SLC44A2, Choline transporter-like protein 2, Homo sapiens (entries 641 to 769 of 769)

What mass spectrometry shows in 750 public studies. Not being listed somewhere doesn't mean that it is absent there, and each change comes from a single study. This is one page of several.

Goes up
- human SH-SY5Y neuroblastoma cells | differentiated vs undifferentiated, wild type | 2.6× (n=3)
- human SH-SY5Y neuroblastoma cells | retinoic acid in 10% FBS for 6 days vs undifferentiated | 1.9× (n=3)
- human SH-SY5Y neuroblastoma cells | retinoic acid in 3% FBS for 6 days vs undifferentiated | 2.3× (n=3)
- human SH-SY5Y neuroblastoma cells | differentiation for 10 days vs undifferentiated, wild type | 1.6× (n=3)
- sonicate fluid from arthroplasty components removed at revision surgery from people | periprosthetic joint infection vs non-infectious arthroplasty failure | 3.9× (n=24)
- human pluripotent stem cells differentiating into cerebral organoids | 8 days vs 0 min of differentiation | 1.5× (n=4)
- human SW1222 colorectal cancer cells | hypoxia vs normoxia, both at pH 6.4 | 1.8× (n=3)
- syncytiotrophoblasts differentiated in culture from human trophoblast stem cells | BAP1 overexpression vs control, after syncytiotrophoblast differentiation | 1.6× (n=3)
- laser-microdissected grey matter of temporal cortex from human post-mortem brain | semantic dementia vs non-demented controls | 1.6× (n=22)
- formalin-fixed paraffin-embedded testis biopsies from men with azoospermia | Sertoli cell only syndrome vs obstructive azoospermia with normal spermatogenesis | 1.7× (n=9)
- PMA-differentiated human THP-1 macrophages vs human THP-1 cells | PMA-differentiated M0 macrophages vs undifferentiated THP-1 monocytes | quantified only in M0 (n=3)
- human naive pluripotent stem cells differentiated in 2D culture toward trophectoderm | 2% DMSO vs N2B27 medium without DMSO | 2.9×
- human U251 glioblastoma cells under continuous temozolomide treatment | temozolomide for 13 days vs untreated | 1.7× (n=5)

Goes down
- human 22Rv1 prostate cancer cells vs human RWPE-1 benign prostate epithelial cells | 22Rv1 prostate cancer cells vs benign RWPE-1 cells, both in MEM | 2.9× (n=3)
- migrasomes purified from human 786-O renal carcinoma cells | ITM2B knockdown vs control | 1.9× (n=3)
- human A1847 ovarian cancer cells | thalidomide-degrader-resistant vs parental | 1.6× (n=4)
- human A375 melanoma cells | riboflavin-deficient vs 1 µM riboflavin medium, 144 h | 1.6× (n=5)
- adrenal gland tissue from children | adrenocortical tumour vs normal adrenal tissue | 1.7× (n=32)
- primary B cells isolated from human peripheral blood and cultured | EBV infection (4 days) vs uninfected | 1.7× (n=3)
- primary B cells isolated from human peripheral blood and cultured | EBV infection (7 days) vs uninfected | 2.1× (n=3)
- primary B cells isolated from human peripheral blood and cultured | EBV infection (14 days) vs uninfected | 2.1× (n=3)
- primary B cells isolated from human peripheral blood and cultured | EBV infection (28 days) vs uninfected | 2.2× (n=3)
- human BxPC-3 pancreatic ductal adenocarcinoma cells | RS-35d (20 µM, 24 h) vs DMSO vehicle | 11× (n=3)
- primary chronic lymphocytic leukemia B cells from peripheral blood of patients, cultured ex vivo | 96 h after BCR stimulation vs before stimulation | 1.7× (n=6)
- extracellular vesicles isolated from the interstitium of human colon tissue | colon tumour vs non-tumour mucosa | 1.4× (n=10)
- colon tissue of patients with metastatic colorectal cancer | primary colorectal carcinoma vs normal adjacent mucosa | 4.8× (n=4)
- colon tissue from colorectal cancer patients | colorectal cancer tumor vs adjacent normal tissue | 1.6× (n=45)
- colorectal carcinoma tissue vs colorectal adenoma tissue | colorectal cancer vs adenoma | 1.7× (n=30)
- cultured human cells | FBL knockdown vs scrambled control, 96 h | 1.4× (n=3)
- human HCT116 cells | indisulam (24 h) vs DMSO | 1.6× (n=6)
- human HEK293T cells | miR-34a vs negative control siRNA | 1.4× (n=5)
- human HEK293T cells | abasic-modified miR-34a vs negative control siRNA | 1.5× (n=5)
- human HEK293T cells | MARCHF6 knockout vs non-targeting control | 1.5× (n=3)
- human HepG2 cells | PRMT6 knockout vs none, both in JMJD5 knockout cells | 1.5× (n=3)
- human HFFF-TERT fibroblasts | vaccinia virus 18 h vs 18 h mock | 1.3× (n=3)
- human HFFF-TERT fibroblasts, cell-surface glycoprotein enrichment | vaccinia virus infection (18 h) vs mock | 1.6× (n=2)
- human induced pluripotent stem cells 201B7 vs human dermal fibroblasts HDF1388 in culture | iPSC 201B7 vs parental dermal fibroblasts | 10× (n=3)
- laser-microdissected inner epidermis (excluding stratum corneum) of human skin biopsies | lesional psoriasis skin vs healthy control skin | 2× (n=8)
- small extracellular vesicles from the supernatant of human iPSC-derived astrocytes | TNFα and IL-1β stimulation (14 days) vs unstimulated | 1.9× (n=5)
- human induced pluripotent stem cells differentiated into keratinocytes in culture | passage 0 vs day 17 of differentiation | 2.3× (n=5)
- human NGN3-inducible iPSC-derived neurons (NGN3m line) differentiated in culture | day 1 vs day 0 of doxycycline-induced NGN3 differentiation | 2× (n=3)
- human NGN3-inducible iPSC-derived neurons (NGN3m line) differentiated in culture | day 3 vs day 0 of doxycycline-induced NGN3 differentiation | 2.3× (n=3)
- fresh-frozen tumour tissue from patients with liver or bile duct cancers | hepatocellular carcinoma vs intrahepatic cholangiocarcinoma on normal liver | 1.8× (n=6)
- human LNCaP prostate cancer cells vs human RWPE-1 benign prostate epithelial cells | LNCaP prostate cancer cells vs benign RWPE-1 cells, both in MEM | 2× (n=3)
- human LNCaP cells | compound T (48 h) vs DMSO | 1.7× (n=3)
- lung tissue of non-small cell lung cancer patients | lung tumor vs normal tumor-adjacent tissue | 2.8× (n=25)
- membrane proteins from human lung adenocarcinoma cell lines | CL1-5 cell line vs CL1-0 cell line | 3.6× (n=3)
- IL-2 expanded human MAIT cells isolated from blood and cultured | stimulation (anti-CD3/CD28, IL-12, IL-18, 18 h) vs IL-2 only | 1.8× (n=4)
- human MCF-7 breast cancer cells | FGF4 (24 h) vs control | 1.6× (n=3)
- primary human myotubes differentiated in culture from skeletal muscle myoblasts in serum-free medium | IGF1 supplementation vs none, day 3 of differentiation | 2× (n=4)
- primary human myotubes differentiated in culture from skeletal muscle myoblasts in serum-free medium | IGF1 supplementation vs none, day 5 of differentiation | 2× (n=4)
- primary human myotubes differentiated in culture from skeletal muscle myoblasts in serum-free medium | IGF1 supplementation vs none, day 7 of differentiation | 1.7× (n=4)
- primary human myotubes differentiated in culture from skeletal muscle myoblasts in serum-free medium | IGF1 supplementation vs none, day 8 of differentiation | 1.6× (n=4); this study has 2 more such comparisons
- human high-grade serous ovarian cancer cells | BCL2 inhibitor (72 h) vs DMSO | quantified only in DMSO (n=3)
- human PC3 prostate cancer cells vs human RWPE-1 benign prostate epithelial cells | PC3 prostate cancer cells vs benign RWPE-1 cells, both in MEM | 3.7× (n=3)
- human induced pluripotent stem cell-derived retinal pigment epithelium monolayers | 12 h after enzymatic dissociation vs undissociated monolayer | 1.4× (n=3)
- human induced pluripotent stem cell-derived retinal pigment epithelium monolayers | 48 h after enzymatic dissociation vs undissociated monolayer | 1.6× (n=3)
- human RPE1 cells arrested in G1 with palbociclib | palbociclib alone (enlarged) vs palbociclib plus Torin1 for 6 days | 2.2× (n=3)
- human RPE1 cells arrested in G1 with palbociclib | enlarged cells vs contact-inhibited cells, both in palbociclib for 6 days | 1.7× (n=3)
- in vitro differentiated human SGBS adipocytes | rosiglitazone vs DMSO (8 days) | 1.5× (n=3)
- sputum of adults and adolescents | primary ciliary dyskinesia vs cystic fibrosis before therapy | 1.6× (n=29)
- in vitro stimulated primary human T cells | chronic vs acute stimulation at day 8 | 3.1× (n=3)
- human U251 glioblastoma cells under continuous temozolomide treatment | temozolomide for 21 days vs untreated | 1.5× (n=5)
- human U2OS cells | Bardoxolone vs DMSO | 1.8× (n=4)
- human UM-Chor1 chordoma cells expressing Cas9 | TBXT-inhibiting DARPin D4 vs control DARPin E3_5, both with non-targeting sgRNA | 1.5× (n=3)
- human UM-Chor1 chordoma cells expressing Cas9 | TBXT-inhibiting DARPin D4 vs control DARPin E3_5, both with IGFBP3 knockout | 2× (n=3)
- urine of people in living kidney transplantation | recipients 4 weeks after transplantation vs donors before transplantation | 1.7× (n=23)

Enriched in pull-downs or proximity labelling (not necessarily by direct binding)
- avidin pull-downs from cultured human epithelial cells surface-labelled on ice | furan-biotin BF with NBS oxidation vs DMSO only | quantified only in BF + NBS (n=3)
- avidin pull-downs from cultured human epithelial cells surface-labelled on ice | furan-biotin BF6 with NBS oxidation vs DMSO only | quantified only in BF6 + NBS (n=3)
- extracellular vesicles from primary human dermal fibroblasts cultured in serum-free medium vs conditioned medium of primary human dermal fibroblasts cultured in serum-free medium | extracellular vesicles vs conditioned medium | quantified only in DF vesicles (n=3)
- neutravidin pull-downs of clicked probe-labeled proteins from human epithelial cancer cells | x-alk-IAA probe with UV vs DMSO vehicle | quantified only in x-alk-IAA UV (n=4)
- neutravidin pull-downs of clicked probe-labeled proteins from human epithelial cancer cells | x-alk-IAA probe with UV vs without UV | 4.2× (n=4)
- cell surface of human 293T cells | biotinylated glycoproteins vs non-biotinylated background, parental cells | 69× (n=4)
- cell surface of human 293T cells | biotinylated glycoproteins vs non-biotinylated background, TECPR2 mutant cells | 100× (n=4)
- acyl-biotin exchange pull-downs from human HEK293T cells | with hydroxylamine vs without hydroxylamine | 4× (n=2)
- anti-MFN2 immunoprecipitations from human MShef11 embryonic stem cells vs anti-IgG control immunoprecipitations from human MShef11 embryonic stem cells | MFN2 pull-down vs IgG control pull-down, in wild-type cells | 2.2× (n=3)
- streptavidin pull-downs of newly synthesized extracellular matrix proteins from human NCI-H358 lung carcinoma cells grown in decellularized rat lung scaffolds | Ac4GalNAz-labelled pull-down vs vehicle (DMSO) pull-down | quantified only in scaffold Ac4GalNAz (n=3)
- streptavidin pull-downs from patient-derived glioblastoma culture U3047MG | endocytosed biotinylated capture vs control capture, hypoxia | 7.3× (n=3)
- streptavidin pull-downs from patient-derived glioblastoma culture U3017MG | surface-biotinylated capture vs control capture, hypoxia | 21× (n=3)
- streptavidin pull-downs from patient-derived glioblastoma culture U3017MG | endocytosed biotinylated capture vs control capture, hypoxia | 7.9× (n=3)
- KMT2A-rearranged B-cell precursor acute lymphoblastic leukemia patient-derived xenograft cells isolated from spleens of NSG mice | surface biotinylation pull-down vs non-biotinylated control | quantified only in Biotinylated (n=11)
- NeutrAvidin pull-downs from polarized human T84 cell monolayers on transwell inserts | basolateral biotinylated pull-down vs non-biotinylated background | 26× (n=4)

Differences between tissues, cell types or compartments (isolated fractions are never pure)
- Homo sapiens extracellular vesicles | adipocyte-fraction EVs vs stromal vascular fraction EVs | 3.1× lower (n=11)
- Homo sapiens | primary adipocytes vs stromal vascular fraction | 3× lower (n=7)
- extracellular vesicles isolated by density gradient from postmortem brain tissue of individuals with Alzheimer's disease | density fraction 4 (endo-lysosomal-enriched EVs) vs fraction 1 (plasma membrane-enriched EVs) | 1.5× higher (n=8)
- archival FFPE triple-negative breast cancer tissue, laser-microdissected cellular neighborhoods | immune-enriched vs tumor-enriched cellular neighborhood | 2.1× lower (n=4)
- Homo sapiens cardiac progenitor cells extracellular vesicles | P1 subpopulation vs unfractionated bulk sEVs | 3.3× higher (n=4)
- Homo sapiens cardiac progenitor cells extracellular vesicles | P2 subpopulation vs unfractionated bulk sEVs | 2.8× higher (n=4)
- Homo sapiens CD4+ T cells | membrane/organelle fraction vs cytosol, resting cells | 2.7× higher (n=3)
- conditioned medium of human DiFi colorectal cancer cells | exomeres vs extracellular vesicle pellet, 2D culture | quantified only in EV pellet 2D (n=3)
- conditioned medium of human DiFi colorectal cancer cells | supermeres vs extracellular vesicle pellet, 2D culture | quantified only in EV pellet 2D (n=3)
- conditioned medium of human DiFi colorectal cancer cells grown in a 3D hollow-fiber bioreactor | non-vesicular fraction vs small EVs | 15× lower (n=4)
- laser-capture microdissected formalin-fixed lung tissue from humans | epithelium overlying fibroblastic foci vs IPF alveoli | 2.6× lower (n=11)
- laser-microdissected epithelial cells from human fallopian tube lesions and high-grade serous carcinoma | FOXJ1-positive vs FOXJ1-negative epithelium | 1.6× lower (n=25)
- Homo sapiens | fibroblasts vs embryonic stem cells | 3.2× higher (n=3)
- laser-capture microdissected formalin-fixed lung tissue from humans | fibroblastic foci vs IPF alveoli | 3.4× lower (n=12)
- Homo sapiens | fibroblasts vs iPSCs | 1.5× higher (n=3)
- Homo sapiens | foreskin fibroblasts vs H9 embryonic stem cells | 1.3× higher (n=3)
- Homo sapiens | foreskin fibroblasts vs HS980 embryonic stem cells | 1.4× higher (n=3)
- Homo sapiens foreskin fibroblasts | nuclear vs cytoplasmic fraction, mock-infected | 1.9× lower (n=3)
- Homo sapiens | hepatic stellate cells vs hepatocytes | quantified only in Stellate cells (n=3)
- Homo sapiens | HepG2 cells vs PH5CH hepatocytes | 19× lower (n=3)
- Homo sapiens | HLE cells vs PH5CH hepatocytes | 17× lower (n=3)
- Homo sapiens | hiPS cells vs HEK293 cells, both carrying inducible KRAB-dCas9 | 9.7× higher (n=3)
- Homo sapiens iPSC-derived cortical neurons | neurites vs somata, wild-type ZNF804A | 2.7× higher (n=5)
- extracellular vesicles from conditioned medium of human Jurkat cells | 30,000 g pellet vs 10,000 g pellet | 2.1× higher (n=3)
- extracellular vesicles from conditioned medium of human Jurkat cells | 100,000 g pellet vs 10,000 g pellet | 4.9× higher (n=3)
- Homo sapiens | KURAMOCHI vs NIHOVCAR3 cells | 2.6× lower (n=6)
- Homo sapiens | KURAMOCHI vs CAOV3 cells | 5.3× lower (n=6)
- Homo sapiens | low-density vs normal-density neutrophils, both from G-CSF-treated donors | 4.3× lower (n=6)
- Homo sapiens | low-density vs normal-density neutrophils, both after surgery | 4.8× lower (n=4)
- extracellular vesicles from human MDA-MB-231 breast cancer cells | MoVes vs small EVs | 2.2× lower (n=3)
- serum-free conditioned medium of human MRC5 lung fibroblasts | extracellular vesicle fraction vs soluble factor fraction | 16× higher (n=5)
- Homo sapiens | ductal organoids vs exocrine tissue | 11× lower (n=2)
- Homo sapiens | islets vs exocrine tissue, non-pregnant | 1.7× lower (n=6)
- Homo sapiens cell surface | RS4;11 B-ALL cells vs EBV B lymphoblastoid cells | 3× higher (n=3)
- human SW480 colorectal cancer cells | small extracellular vesicles vs cell lysate | quantified only in SW480 sEV (n=3)
- human SW480 colorectal cancer cells | large extracellular vesicles vs cell lysate | quantified only in SW480 lEV (n=3)
- human SW620 colorectal cancer cells | small extracellular vesicles vs cell lysate | quantified only in SW620 sEV (n=3)
- human SW620 colorectal cancer cells | large extracellular vesicles vs cell lysate | quantified only in SW620 lEV (n=3)
- Homo sapiens trophectoderm stem cells | extracellular vesicles vs whole cell lysate | quantified only in EVs (n=6)
- Homo sapiens | whole adipose tissue vs stromal vascular fraction | 2.2× lower (n=7)
- laser-microdissected formalin-fixed post-mortem human brain tissue | white matter vs cortex in control brain | 3× higher (n=3)

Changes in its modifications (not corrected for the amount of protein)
- T14 phosphorylation (Q8IWA5): human DLD-1 cells | 10% serum (10 min) vs untreated | 2.3× lower (n=4)
- T14 phosphorylation (Q8IWA5): human PANC-1 pancreatic carcinoma cells | vvDD-IL2 vaccinia virus infection vs mock | 1.3× lower (n=4)
- T14 phosphorylation (Q8IWA5): human RPE1 epithelial cells | DYRK1B-SFB overexpression (doxycycline, 36 h) vs DYRK1B control line | 1.6× lower (n=2)
- T14 phosphorylation (Q8IWA5): human pluripotent stem cells differentiating into cerebral organoids | 4 days vs 0 min of differentiation | 1.7× lower (n=4)
- Y686 phosphorylation (Q8IWA5): human HaCaT cells | 10% serum (10 min) vs untreated | 25× higher (n=4)
- Y686 phosphorylation (Q8IWA5): human SU-DHL-4 cells | additional 10% serum (10 min) vs untreated | 26× higher (n=4)